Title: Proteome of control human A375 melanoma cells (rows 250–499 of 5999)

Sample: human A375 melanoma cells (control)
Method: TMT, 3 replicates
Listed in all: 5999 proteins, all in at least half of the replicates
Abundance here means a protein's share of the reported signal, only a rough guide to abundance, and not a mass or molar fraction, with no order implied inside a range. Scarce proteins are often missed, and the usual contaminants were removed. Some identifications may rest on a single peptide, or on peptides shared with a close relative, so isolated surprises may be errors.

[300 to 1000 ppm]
Proteasome subunit alpha type (A0A109NGN6)
ornithine aminotransferase (A0A140VJQ4)
Testicular tissue protein Li 149 (A0A140VJS3)
Ribonuclease inhibitor (A0A140VJT8)
Ubiquitin carboxyl-terminal hydrolase (A0A140VJZ1)
Leukotriene A(4) hydrolase (A0A140VK27)
Proteasome subunit alpha type (A0A140VK44)
Chloride intracellular channel protein (A0A1U9X8Y4)
Valine--tRNA ligase (A0A1U9X9D5)
Vesicle-fusing ATPase (A0A384MTI6)
Epididymis secretory sperm binding protein (A0A384NQ35)
UBA2/WTIP fusion protein (A0A3R5W301)
Transferrin receptor protein 1 (A8K6Q8)
Exportin-T (A8KA19)
ATP-binding cassette sub-family F member 1 (ABCF1)
Fatty acid CoA ligase Acsl3 (ACSL3)
Actin-related protein 3 (ACTR3)
Adenosylhomocysteinase (AHCY)
Apoptosis-inducing factor 1, mitochondrial (AIFM1)
A-kinase anchor protein 12 (AKAP12)
Aldo-keto reductase family 1 member B1 (AKR1B1)
Delta-1-pyrroline-5-carboxylate synthase (ALDH18A1)
Retinaldehyde dehydrogenase 3 (ALDH1A3)
4-trimethylaminobutyraldehyde dehydrogenase (ALDH9A1)
Fructose-bisphosphate aldolase C (ALDOC)
Apoptosis inhibitor 5 (API5)
Adipocyte plasma membrane-associated protein (APMAP)
Coatomer subunit delta (ARCN1)
Atlastin-3 (ATL3)
Endoplasmic reticulum transmembrane helix translocase (ATP13A1)
ATP synthase peripheral stalk subunit d, mitochondrial (ATP5PD)
V-type proton ATPase catalytic subunit A (ATP6V1A)
Ataxin-2-like protein (ATXN2L)
cDNA, FLJ92803, highly similar to Homo sapiens hydroxysteroid (17-beta) dehydrogenase 4 (HSD17B4), mRNA (B2R659)
F-actin-capping protein subunit beta (B2R7T8)
cDNA, FLJ96792, highly similar to Homo sapiens calmodulin 2 (phosphorylase kinase, delta) (CALM2), mRNA (B2RDW0)
Condensin complex subunit 1 (B3KMS0)
cDNA FLJ53296, highly similar to Serine/threonine-protein phosphatase 2A 65 kDa regulatory subunit A alpha isoform (B4DDF7)
Dihydrolipoyl dehydrogenase (B4DFL1)
Isocitrate dehydrogenase (B4DJB4)
Splicing factor 1 (B4DJU4)
CD44 antigen (B4DN59)
cDNA FLJ51929, highly similar to Plastin-3 (B4DPW9)
cDNA FLJ53495, highly similar to Polymerase I and transcript release factor (B4DPZ5)
Aconitate hydratase, mitochondrial (B4DZ08)
cDNA FLJ57240, highly similar to Mitochondrial proteins import receptor (B4DZ87)
5-3 exoribonuclease (B4DZC3)
cDNA FLJ59571, highly similar to Eukaryotic translation initiation factor 4gamma 2 (B4DZF2)
Tyrosine-protein kinase BAZ1B (BAZ1B)
Catalase (CAT)
Caveolin (CAV1)
Chromobox homolog 3 (HP1 gamma homolog, Drosophila) (CBX3)
Cell cycle and apoptosis regulator protein 2 (CCAR2)
Hsp90 co-chaperone Cdc37 (CDC37)
Citron Rho-interacting kinase (CIT)
ClpX caseinolytic peptidase X homolog (E. coli), isoform CRA_a (CLPX)
CCR4-NOT transcription complex subunit 1 (CNOT1)
Catenin delta-1 (CTNND1)
CTP synthase 1 (CTPS1)
Cathepsin D (CTSD)
Src substrate cortactin (CTTN)
cytochrome-b5 reductase (CYB5R3)
Cytochrome c (CYCS)
Drebrin A (DBN1)
Dynactin subunit 1 (DCTN1)
Dolichyl-diphosphooligosaccharide--protein glycosyltransferase 48 kDa subunit (DDOST)
RNA helicase (DDX17)
Probable ATP-dependent RNA helicase DDX27 (DDX27)
Probable ATP-dependent RNA helicase DDX6 (DDX6)
DERP12 (Dermal papilla derived protein 12) (derp12)
RNA helicase (DHX30)
Protein diaphanous homolog 1 (DIAPH1)
RNA-binding protein 39 (DKFZp781C0423)
DnaJ homolog subfamily A member 1 (DNAJA1)
DnaJ homolog subfamily C member 3 (DNAJC3)
Dipeptidyl peptidase 3 (DPP3)
Eukaryotic translation initiation factor 2A (EIF2A)
Eukaryotic translation initiation factor 2 subunit 1 (EIF2S1)
Eukaryotic translation initiation factor 2, subunit 2 beta, 38kDa (EIF2S2)
Eukaryotic translation initiation factor 2 subunit 3 (EIF2S3)
Eukaryotic translation initiation factor 3 subunit C (EIF3C)
Eukaryotic translation initiation factor 3 subunit D (EIF3D)
Eukaryotic initiation factor 4A-I (EIF4A1)
Eukaryotic initiation factor 4A-III (EIF4A3)
Eukaryotic translation initiation factor 5B (EIF5B)
ELAV-like protein 1 (ELAVL1)
Band 4.1-like protein 2 (EPB41L2)
Ephrin type-A receptor 2 (EPHA2)
Endoplasmic reticulum resident protein 29 (ERP29)
Eukaryotic peptide chain release factor subunit 1 (ETF1)
Electron transfer flavoprotein subunit alpha (ETFA)
Electron transfer flavoprotein subunit beta (ETFB)
Exosome complex component 10 (EXOSC10)
Ezrin (EZR)
FBL protein (FBL)
Fumarate hydratase, mitochondrial (FH)
Peptidyl-prolyl cis-trans isomerase FKBP10 (FKBP10)
Protein flightless-1 homolog (FLII)
Fibronectin (FN1)
pre-rRNA 2'-O-ribose RNA methyltransferase FTSJ3 (FTSJ3)
Fusion (Involved in t(1216) in malignant liposarcoma) (FUS)
GTPase-activating protein and VPS9 domain-containing protein 1 (GAPVD1)
Rab GDP dissociation inhibitor (GDI1)
Glutamine--fructose-6-phosphate aminotransferase [isomerizing] 1 (GFPT1)
Guanine nucleotide-binding protein G(i) subunit alpha-2 (GNAI2)
Aspartate aminotransferase (GOT2)
GrpE protein homolog 1, mitochondrial (GRPEL1)
General transcription factor II-I (GTF2I)
GTP-binding protein 4 (GTPBP4)
Histone H1.2 (H1-2)
40S ribosomal protein S17 (H3BNC9)
Trifunctional enzyme subunit beta, mitochondrial (HADHB)
Histidine--tRNA ligase, cytoplasmic (HARS1)
HCG31253, isoform CRA_a (hCG_31253)
inorganic diphosphatase (HEL-S-66p)
Signal recognition particle subunit SRP72 (HEL103)
Signal peptide peptidase (HM13)
High mobility group protein B1 (HMGB1)
Heterogeneous nuclear ribonucleoprotein D0 (HNRNPD)
Heterogeneous nuclear ribonucleoprotein F (HNRNPF)
Heterogeneous nuclear ribonucleoprotein U-like protein 1 (HNRNPUL1)
Epididymis secretory sperm binding protein (HSD17B10)
Isoleucine--tRNA ligase, mitochondrial (IARS2)
Cation-independent mannose-6-phosphate receptor (IGF2R)
Integrin alpha-2 (ITGA2)
ITGAV protein (ITGAV)
Integrin beta (ITGB4)
Lysine--tRNA ligase (KARS1)
Far upstream element-binding protein 2 (KHSRP)
Kinesin-like protein (KIF23)
Keratin, type I cytoskeletal 18 (KRT18)
Laminin subunit gamma-1 (LAMC1)
Cytosol aminopeptidase (LAP3)
La-related protein 1 (LARP1)
Mitochondrial proton/calcium exchanger protein (LETM1)
Lamin-B2 (LMNB2)
Leucine zipper protein 1 (LUZP1)
Methionine--tRNA ligase, cytoplasmic (MARS1)
S-adenosylmethionine synthase isoform type-2 (MAT2A)
DNA replication licensing factor MCM2 (MCM2)
Myosin regulatory light chain 12B (MYL12B)
Unconventional myosin-Ic (MYO1C)
Nicotinamide phosphoribosyltransferase (NAMPT)
Nucleosome assembly protein 1-like 1 (NAP1L1)
Asparagine--tRNA ligase, cytoplasmic (NARS1)
RNA cytidine acetyltransferase (NAT10)
Nuclear cap binding protein subunit 1, 80kDa, isoform CRA_a (NCBP1)
NADH-ubiquinone oxidoreductase 75 kDa subunit, mitochondrial (NDUFS1)
Nuclear factor NF-kappa-B p100 subunit (NFKB2)
NAD(P) transhydrogenase, mitochondrial (NNT)
Non-POU domain-containing octamer-binding protein (NONO)
28S rRNA (cytosine(4447)-C(5))-methyltransferase (NOP2)
Nucleolar protein 56 (NOP56)
RNA cytosine C(5)-methyltransferase NSUN2 (NSUN2)
Nuclear migration protein nudC (NUDC)
Nuclear pore complex protein Nup133 (NUP133)
Nuclear pore complex protein Nup205 (NUP205)
Nuclear pore complex protein Nup214 (NUP214)
Nuclear pore complex protein Nup93 (NUP93)
2-oxoglutarate dehydrogenase complex component E1 (OGDH)
UDP-N-acetylglucosamine--peptide N-acetylglucosaminyltransferase 110 kDa subunit (OGT)
Obg-like ATPase 1 (OLA1)
Platelet-activating factor acetylhydrolase IB subunit beta (PAFAH1B1)
Parkinson disease protein 7 (PARK7)
Poly(rC)-binding protein 1 (PCBP1)
Pyruvate dehydrogenase E1 component subunit alpha, somatic form, mitochondrial (PDHA1)
Sister chromatid cohesion protein PDS5 homolog B (PDS5B)
6-phosphogluconate dehydrogenase, decarboxylating (PGD)
Phosphopentomutase (PGM2)
Prohibitin-2 (PHB2)
D-3-phosphoglycerate dehydrogenase (PHGDH)
Perilipin-3 (PLIN3)
Polyribonucleotide nucleotidyltransferase 1, mitochondrial (PNPT1)
DNA-directed RNA polymerase II subunit RPB1 (POLR2A)
Protein phosphatase 1G (PPM1G)
Protein phosphatase 1 regulatory subunit 12A (PPP1R12A)
Peroxiredoxin-5, mitochondrial (PRDX5)
Pre-mRNA-processing factor 19 (PRPF19)
Phosphoserine aminotransferase (PSAT1)
PC4 and SFRS1-interacting protein (PSIP1)
Proteasome subunit alpha type-1 (PSMA1)
Proteasome subunit alpha type-4 (PSMA4)
26S proteasome regulatory subunit 6B (PSMC4)
26S proteasome regulatory subunit 10B (PSMC6)
26S proteasome non-ATPase regulatory subunit 11 (PSMD11)
26S proteasome non-ATPase regulatory subunit 12 (PSMD12)
26S proteasome non-ATPase regulatory subunit 13 (PSMD13)
Proteasome (Prosome, macropain) activator subunit 3 (PA28 gamma Ki), isoform CRA_a (PSME3)
Glycogen phosphorylase, liver form (PYGL)
glutamine--tRNA ligase (Q53HS0)
hexokinase (Q59FD4)
GTP-binding nuclear protein Ran (RAN)
Ran GTPase activating protein 1, isoform CRA_d (RANGAP1)
RNA binding motif protein 14 isoform 1 (RBM14)
Epididymis secretory sperm binding protein (RCC2)
Reticulocalbin-1 (RCN1)
Antiviral innate immune response receptor RIG-I (RIGI)
Aminopeptidase B (RNPEP)
Rho-associated protein kinase 2 (ROCK2)
Replication protein A 70 kDa DNA-binding subunit (RPA1)
Large ribosomal subunit protein uL1 (RPL10A)
Large ribosomal subunit protein eL14 (RPL14)
60S ribosomal protein L23a (RPL23A)
60S ribosomal protein L6 (RPL6)
60S ribosomal protein L9 (RPL9)
Large ribosomal subunit protein P2 (RPLP2)
Small ribosomal subunit protein uS17 (RPS11)
Small ribosomal subunit protein eS12 (RPS12)
Small ribosomal subunit protein eS19 (RPS19)
Small ribosomal subunit protein uS5 (RPS2)
40S ribosomal protein S5 (RPS5)
40S ribosomal protein S6 (RPS6)
Small ribosomal subunit protein eS7 (RPS7)
RNA-splicing ligase RtcB homolog (RTCB)
SUMO-1 activating enzyme subunit 1, isoform CRA_b (SAE1)
U4/U6.U5 tri-snRNP-associated protein 1 (SART1)
Protein transport protein Sec31A (SEC31A)
Septin 9, isoform CRA_a (SEPT9)
Mitochondrial adenyl nucleotide antiporter SLC25A24 (SLC25A24)
Phosphate carrier protein, mitochondrial (SLC25A3)
SWI/SNF-related matrix-associated actin-dependent regulator of chromatin subfamily A member 5 (SMARCA5)
Structural maintenance of chromosomes protein (SMC3)
Structural maintenance of chromosomes protein 4 (SMC4)
Spermine synthase (SMS)
Small nuclear ribonucleoprotein Sm D2 (SNRPD2)
Signal recognition particle receptor subunit beta (SRPRB)
Serrate RNA effector molecule homolog (SRRT)
Serine/arginine-rich splicing factor 1 (SRSF1)
Autoantigen La (SSB)
Dolichyl-diphosphooligosaccharide--protein glycosyltransferase subunit STT3A (STT3A)
Succinate--CoA ligase [GDP-forming] subunit beta, mitochondrial (SUCLG2)
Transaldolase (TALDO1)
Protein-glutamine gamma-glutamyltransferase 2 (TGM2)
Thrombospondin-1 (THBS1)
Thyroid hormone receptor-associated protein 3 (THRAP3)
Transportin-1 (TNPO1)
DNA topoisomerase 2-beta (TOP2B)
Tripeptidyl-peptidase 2 (TPP2)
Translationally-controlled tumor protein (TPT1)
Protein NDRG1 (TRG14)
Alpha-taxilin (TXLNA)
Thioredoxin (TXN)
protein disulfide-isomerase (TXNDC5)
E3 ubiquitin-protein ligase UBR5 (UBR5)
Ubiquitin carboxyl-terminal hydrolase 14 (USP14)
Ubiquitin carboxyl-terminal hydrolase 9X (USP9X)
U3 small nucleolar RNA-associated protein 14 homolog A (UTP14A)
Small subunit processome component 20 homolog (UTP20)
14-3-3 protein theta (YWHAQ)
Zinc finger CCCH-type antiviral protein 1 (ZC3HAV1)